**Proteome of sorted naive CD4+ and CD8+ T cells from Txnrd1 conditional knockout and control mice (rows 1–235 of 6119)**

Naive CD4+ and CD8+ T cells were sorted by flow cytometry from mice carrying floxed Txnrd1 alleles, with or without a Cd4-driven Cre recombinase. The Cre deletes Txnrd1 during T cell development, so these T cells have reduced thioredoxin reductase 1, a selenoprotein that keeps thioredoxin reduced and is the target of the antirheumatic drug auranofin. Auranofin is usually described as anti-tumoral, but in this study it expanded regulatory T cells and increased melanoma burden in mice, while T cells lacking Txnrd1 showed lower FOXP3 and GITR. This page pools both T cell subsets and both genotypes to describe what these cells contain overall.

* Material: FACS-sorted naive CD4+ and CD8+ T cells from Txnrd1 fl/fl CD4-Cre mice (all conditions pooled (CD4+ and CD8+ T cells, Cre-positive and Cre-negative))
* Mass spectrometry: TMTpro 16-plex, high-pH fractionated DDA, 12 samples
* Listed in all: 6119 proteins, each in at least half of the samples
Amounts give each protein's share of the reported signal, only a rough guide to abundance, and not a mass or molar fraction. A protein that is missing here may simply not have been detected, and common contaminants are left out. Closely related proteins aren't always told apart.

1. H4c1 Histone H4  57000 ppm
2. H2bc7/H2bc1 Histone H2B type 1-F/J/L  44000 ppm
3. H2ax Histone H2AX  39000 ppm
4. H3-3a/H3-5 Histone H3.3  38000 ppm
5. H1-3 Histone H1.3  26000 ppm
6. Actg1 Actin, cytoplasmic 2  18000 ppm
7. Myh9 Myosin-9  5200 ppm
8. Ppia Peptidyl-prolyl cis-trans isomerase A  4900 ppm
9. Gapdh Glyceraldehyde-3-phosphate dehydrogenase  4600 ppm
10. Eef1a1 Elongation factor 1-alpha 1  4500 ppm
11. Hspa8 Heat shock cognate 71 kDa protein  4300 ppm
12. H1-2 Histone H1.2  4100 ppm
13. Coro1a Coronin-1A  3800 ppm
14. Eef2 Elongation factor 2  3500 ppm
15. Hsp90ab1 Heat shock protein HSP 90-beta  3400 ppm
16. Ncl Nucleolin  3400 ppm
17. Msn Moesin  3300 ppm
18. Tuba1b Tubulin alpha-1B chain  3000 ppm
19. H1-5 Histone H1.5  2600 ppm
20. Hnrnpu Heterogeneous nuclear ribonucleoprotein U  2600 ppm
21. Atp5f1a ATP synthase F(1) complex subunit alpha, mitochondrial  2600 ppm
22. Slc25a5 ADP/ATP translocase 2  2600 ppm
23. Hnrnpa3 Heterogeneous nuclear ribonucleoprotein A3  2400 ppm
24. Tln1 Talin-1  2400 ppm
25. Flna Filamin-A  2200 ppm
26. Mki67 Proliferation marker protein Ki-67  2200 ppm
27. Cfl1 Cofilin-1  2200 ppm
28. Lmnb1 Lamin-B1  2200 ppm
29. Sptan1 Spectrin alpha chain, non-erythrocytic 1  2100 ppm
30. Top2b DNA topoisomerase 2-beta  2000 ppm
31. Pdia3 Protein disulfide-isomerase A3  2000 ppm
32. Hnrnpm Heterogeneous nuclear ribonucleoprotein M  2000 ppm
33. Lcp1 Plastin-2  1900 ppm
34. H1-1 Histone H1.1  1900 ppm
35. Ranbp2 E3 SUMO-protein ligase RanBP2  1800 ppm
36. Plec Plectin  1800 ppm
37. Dync1h1 Cytoplasmic dynein 1 heavy chain 1  1700 ppm
38. Rps27a Ubiquitin-ribosomal protein eS31 fusion protein  1700 ppm
39. Snrnp200 U5 small nuclear ribonucleoprotein 200 kDa helicase  1700 ppm
40. Nop56 Nucleolar protein 56  1600 ppm
41. Cltc Clathrin heavy chain 1  1600 ppm
42. Hspd1 60 kDa heat shock protein, mitochondrial  1600 ppm
43. Eno1 Alpha-enolase  1600 ppm
44. Vim Vimentin  1600 ppm
45. Trim28 Transcription intermediary factor 1-beta  1600 ppm
46. Mdh2 Malate dehydrogenase, mitochondrial  1500 ppm
47. Tpm3 Tropomyosin 3, gamma  1500 ppm
48. Eprs1 Bifunctional glutamate/proline--tRNA ligase  1400 ppm
49. Ptprc Receptor-type tyrosine-protein phosphatase C  1400 ppm
50. Eif4a1 Eukaryotic initiation factor 4A-I  1400 ppm
51. Anxa6 Annexin  1400 ppm
52. Hnrnpk Heterogeneous nuclear ribonucleoprotein K  1400 ppm
53. Tubb4b Tubulin beta-4B chain  1400 ppm
54. Samhd1 Deoxynucleoside triphosphate triphosphohydrolase SAMHD1  1400 ppm
55. Smc1a Structural maintenance of chromosomes protein 1A  1400 ppm
56. Rps11 Small ribosomal subunit protein uS17  1400 ppm
57. Tkt Transketolase  1400 ppm
58. Aldoa Fructose-bisphosphate aldolase A  1400 ppm
59. Prpf8 Pre-mRNA-processing-splicing factor 8  1400 ppm
60. Ddx5 Probable ATP-dependent RNA helicase DDX5  1400 ppm
61. Hspa9 Stress-70 protein, mitochondrial  1400 ppm
62. Smarca5 SWI/SNF-related matrix-associated actin-dependent regulator of chromatin subfamily A member 5  1400 ppm
63. Numa1 Nuclear mitotic apparatus protein 1  1400 ppm
64. Sptbn1 Spectrin beta chain, non-erythrocytic 1  1400 ppm
65. Top2a DNA topoisomerase 2-alpha  1400 ppm
66. Vcp Transitional endoplasmic reticulum ATPase  1300 ppm
67. Hadha Trifunctional enzyme subunit alpha, mitochondrial  1300 ppm
68. Rpl11 Large ribosomal subunit protein uL5  1300 ppm
69. Gpi Glucose-6-phosphate isomerase  1300 ppm
70. Hsp90aa1 Heat shock protein HSP 90-alpha  1300 ppm
71. Actn4 Alpha-actinin-4  1300 ppm
72. Rps13 Small ribosomal subunit protein uS15  1300 ppm
73. Npm1 Nucleophosmin  1300 ppm
74. Mybbp1a Myb-binding protein 1A  1300 ppm
75. Hspa4 Heat shock 70 kDa protein 4  1300 ppm
76. Hnrnpa2b1 Heterogeneous nuclear ribonucleoproteins A2/B1  1300 ppm
77. Pfn1 Profilin-1  1200 ppm
78. H3c1 Histone H3.1  1200 ppm
79. Tpr Nucleoprotein TPR  1200 ppm
80. Rps18 Small ribosomal subunit protein uS13  1200 ppm
81. Fkbp4 Peptidyl-prolyl cis-trans isomerase FKBP4  1200 ppm
82. Stip1 Stress-induced-phosphoprotein 1  1200 ppm
83. Atp1a1 Sodium/potassium-transporting ATPase subunit alpha-1  1200 ppm
84. Pgk1 Phosphoglycerate kinase 1  1200 ppm
85. Hnrnpa0 Heterogeneous nuclear ribonucleoprotein A0  1200 ppm
86. Rpl6 Large ribosomal subunit protein eL6  1200 ppm
87. Rpl3 Large ribosomal subunit protein uL3  1200 ppm
88. Fasn Fatty acid synthase  1200 ppm
89. Gdi2 Rab GDP dissociation inhibitor beta  1200 ppm
90. Ddx21 Nucleolar RNA helicase 2  1200 ppm
91. Pcna Proliferating cell nuclear antigen  1100 ppm
92. Pabpc1 Polyadenylate-binding protein 1  1100 ppm
93. Hspa5 Endoplasmic reticulum chaperone BiP  1100 ppm
94. Hsp90b1 Endoplasmin  1100 ppm
95. Baz1b Tyrosine-protein kinase BAZ1B  1100 ppm
96. Mcm3 DNA replication licensing factor MCM3  1100 ppm
97. Pkm Pyruvate kinase PKM  1100 ppm
98. Atp2a2 Sarcoplasmic/endoplasmic reticulum calcium ATPase 2  1100 ppm
99. Macroh2a1 Core histone macro-H2A.1  1100 ppm
100. Hp1bp3 Heterochromatin protein 1-binding protein 3  1100 ppm
101. Acta1/Actc1/Acta2/… Actin, alpha skeletal muscle  1100 ppm
102. Shmt2 Serine hydroxymethyltransferase, mitochondrial  1100 ppm
103. Uba1 Ubiquitin-like modifier-activating enzyme 1  1100 ppm
104. Dnmt1 DNA (cytosine-5)-methyltransferase 1  1100 ppm
105. Tcof1 Treacle protein  1100 ppm
106. Psme1 Proteasome activator complex subunit 1  1100 ppm
107. Gimap4 GTPase IMAP family member 4  1000 ppm
108. Cct6a T-complex protein 1 subunit zeta  1000 ppm
109. Rps3 Small ribosomal subunit protein uS3  1000 ppm
110. Cs Citrate synthase, mitochondrial  1000 ppm
111. Dars1 Aspartate--tRNA ligase, cytoplasmic  1000 ppm
112. Akr1b1 Aldo-keto reductase family 1 member B1  1000 ppm
113. Dhx9 ATP-dependent RNA helicase A  980 ppm
114. Prdx1 Peroxiredoxin-1  970 ppm
115. Ptma Prothymosin alpha  960 ppm
116. Smc3 Structural maintenance of chromosomes protein 3  950 ppm
117. Atp5f1b ATP synthase F(1) complex catalytic subunit beta, mitochondrial  950 ppm
118. Eif3a Eukaryotic translation initiation factor 3 subunit A  950 ppm
119. Ahcy Adenosylhomocysteinase  940 ppm
120. Anxa5 Annexin A5  940 ppm
121. Rpn1 Dolichyl-diphosphooligosaccharide--protein glycosyltransferase subunit 1  940 ppm
122. Sfpq Splicing factor, proline- and glutamine-rich  930 ppm
123. Smchd1 Structural maintenance of chromosomes flexible hinge domain-containing protein 1  930 ppm
124. Rpl7 Large ribosomal subunit protein uL30  920 ppm
125. Hmgb1 High mobility group protein B1  920 ppm
126. Cct8 T-complex protein 1 subunit theta  920 ppm
127. Gstp1/Gstp2 Glutathione S-transferase P 1  920 ppm
128. Cct4 T-complex protein 1 subunit delta  910 ppm
129. Erh Enhancer of rudimentary homolog  900 ppm
130. Canx Calnexin  900 ppm
131. Rpl4 Large ribosomal subunit protein uL4  880 ppm
132. Eftud2 116 kDa U5 small nuclear ribonucleoprotein component  880 ppm
133. Aco2 Aconitate hydratase, mitochondrial  870 ppm
134. Cotl1 Coactosin-like protein  870 ppm
135. Sf3b1 Splicing factor 3B subunit 1  870 ppm
136. Nono Non-POU domain-containing octamer-binding protein  860 ppm
137. Mcm4 DNA replication licensing factor MCM4  850 ppm
138. Fubp1 Far upstream element-binding protein 1  840 ppm
139. Sun2 SUN domain-containing protein 2  840 ppm
140. Rps3a Small ribosomal subunit protein eS1  840 ppm
141. Pdha1 Pyruvate dehydrogenase E1 component subunit alpha, somatic form, mitochondrial  840 ppm
142. Cct3 T-complex protein 1 subunit gamma  840 ppm
143. Rps17 Small ribosomal subunit protein eS17  840 ppm
144. Mcm6 DNA replication licensing factor MCM6  820 ppm
145. Mdh1 Malate dehydrogenase, cytoplasmic  820 ppm
146. Top1 DNA topoisomerase 1  820 ppm
147. Rrm1 Ribonucleoside-diphosphate reductase large subunit  820 ppm
148. Arpc2 Actin-related protein 2/3 complex subunit 2  820 ppm
149. Sf3b3 Splicing factor 3B subunit 3  820 ppm
150. Uqcrc2 Cytochrome b-c1 complex subunit 2, mitochondrial  820 ppm
151. Mta2 Metastasis-associated protein MTA2  810 ppm
152. Ahnak AHNAK nucleoprotein  810 ppm
153. Chd4 Chromodomain-helicase-DNA-binding protein 4  810 ppm
154. Pcbp1 Poly(rC)-binding protein 1  810 ppm
155. Parp1 Poly [ADP-ribose] polymerase  800 ppm
156. Thy1 Thy-1 membrane glycoprotein  800 ppm
157. Khsrp Far upstream element-binding protein 2  800 ppm
158. Cdc5l Cell division cycle 5-like protein  790 ppm
159. Got2 Aspartate aminotransferase, mitochondrial  790 ppm
160. Lta4h Leukotriene A-4 hydrolase  790 ppm
161. Immt MICOS complex subunit Mic60  780 ppm
162. Iqgap1 Ras GTPase-activating-like protein IQGAP1  780 ppm
163. Syncrip Heterogeneous nuclear ribonucleoprotein Q  780 ppm
164. P4hb Protein disulfide-isomerase  780 ppm
165. Cad Multifunctional protein CAD  780 ppm
166. Dock2 Dedicator of cytokinesis protein 2  780 ppm
167. Tmpo Lamina-associated polypeptide 2, isoforms alpha/zeta  780 ppm
168. Rps25 Small ribosomal subunit protein eS25  780 ppm
169. Sf3b2 Splicing factor 3B subunit 2  770 ppm
170. Capzb F-actin-capping protein subunit beta  770 ppm
171. Tubb5 Tubulin beta-5 chain  770 ppm
172. Satb1 DNA-binding protein SATB1  770 ppm
173. Rps12 Small ribosomal subunit protein eS12  770 ppm
174. Nup210 Nuclear pore membrane glycoprotein 210  770 ppm
175. Nup93 Nuclear pore complex protein Nup93  770 ppm
176. Pdia4 Protein disulfide-isomerase A4  760 ppm
177. Dld Dihydrolipoyl dehydrogenase, mitochondrial  760 ppm
178. Sf3a1 Splicing factor 3A subunit 1  760 ppm
179. Rpl26 Large ribosomal subunit protein uL24  760 ppm
180. Wdr1 WD repeat-containing protein 1  760 ppm
181. Sod1 Superoxide dismutase [Cu-Zn]  750 ppm
182. Hnrnpl Heterogeneous nuclear ribonucleoprotein L  750 ppm
183. Mthfd1 C-1-tetrahydrofolate synthase, cytoplasmic  750 ppm
184. Rcc2 Protein RCC2  750 ppm
185. Thrap3 Thyroid hormone receptor-associated protein 3  750 ppm
186. Ap2b1 AP-2 complex subunit beta  750 ppm
187. Park7 Parkinson disease protein 7 homolog  740 ppm
188. Rpl5 Large ribosomal subunit protein uL18  730 ppm
189. Rpl9 Large ribosomal subunit protein uL6  730 ppm
190. Stmn1 Stathmin  730 ppm
191. Dnm2 Dynamin-2  730 ppm
192. Pa2g4 Proliferation-associated protein 2G4  730 ppm
193. Eif5a Eukaryotic translation initiation factor 5A-1  720 ppm
194. Myl12a Myosin, light chain 12A, regulatory, non-sarcomeric  720 ppm
195. Sdha Succinate dehydrogenase [ubiquinone] flavoprotein subunit, mitochondrial  720 ppm
196. Dhx15 ATP-dependent RNA helicase DHX15  720 ppm
197. Lrpprc Leucine-rich PPR motif-containing protein, mitochondrial  720 ppm
198. Eif4a3 Eukaryotic initiation factor 4A-III  720 ppm
199. Pyhin1/Ifi214 Pyrin and HIN domain-containing protein 1  710 ppm
200. Hdac1 Histone deacetylase 1  710 ppm
201. Hnrnpd Heterogeneous nuclear ribonucleoprotein D0  710 ppm
202. Rack1 Small ribosomal subunit protein RACK1  710 ppm
203. Sp100 Nuclear autoantigen Sp-100  700 ppm
204. Taldo1 Transaldolase  700 ppm
205. Hnrnpc Heterogeneous nuclear ribonucleoproteins C1/C2  680 ppm
206. Atp5f1c ATP synthase F(1) complex subunit gamma, mitochondrial  670 ppm
207. Trap1 Heat shock protein 75 kDa, mitochondrial  670 ppm
208. Clic1 Chloride intracellular channel protein 1  670 ppm
209. Uqcrc1 Cytochrome b-c1 complex subunit 1, mitochondrial  670 ppm
210. Cct7 T-complex protein 1 subunit eta  670 ppm
211. Acin1 Apoptotic chromatin condensation inducer in the nucleus  660 ppm
212. Calr Calreticulin  660 ppm
213. Supt16h FACT complex subunit SPT16  660 ppm
214. Hcfc1 Host cell factor 1  660 ppm
215. Mthfd1l Monofunctional C1-tetrahydrofolate synthase, mitochondrial  660 ppm
216. Smarcc1 SWI/SNF complex subunit SMARCC1  660 ppm
217. Fmnl1 Formin-like protein 1  660 ppm
218. Snd1 Staphylococcal nuclease domain-containing protein 1  650 ppm
219. Itpr2 Inositol 1,4,5-trisphosphate-gated calcium channel ITPR2  650 ppm
220. Rps6 Small ribosomal subunit protein eS6  650 ppm
221. Ddx3x/D1Pas1 ATP-dependent RNA helicase DDX3X  650 ppm
222. Ddb1 DNA damage-binding protein 1  650 ppm
223. Rrbp1 Ribosome-binding protein 1  640 ppm
224. Mcm5 DNA replication licensing factor MCM5  640 ppm
225. Ctcf Transcriptional repressor CTCF  630 ppm
226. Hk1 Hexokinase-1  630 ppm
227. Pds5a Sister chromatid cohesion protein PDS5 homolog A  630 ppm
228. Fermt3 Fermitin family homolog 3  630 ppm
229. Eif4b Eukaryotic translation initiation factor 4B  630 ppm
230. Ddx39b Spliceosome RNA helicase Ddx39b  620 ppm
231. Myo1g Unconventional myosin-Ig  620 ppm
232. Nsun2 RNA cytosine C(5)-methyltransferase NSUN2  620 ppm
233. Psmd1 26S proteasome non-ATPase regulatory subunit 1  620 ppm
234. Cox4i1 Cytochrome c oxidase subunit 4 isoform 1, mitochondrial  620 ppm
235. Ezr Ezrin  620 ppm

Core histones and linker histone H1 variants lead the list, which fits small lymphocytes with a large nucleus and little cytoplasm, although the proliferation marker Ki-67 also ranks high. Leukocyte proteins such as coronin-1A, plastin-2 and the phosphatase CD45 (Ptprc) rank alongside common cytoskeletal and housekeeping proteins. Values are each protein's share of total intensity, not absolute amounts. Because knockout and control cells of both subsets are combined, the ranking reflects T cells generally rather than either genotype.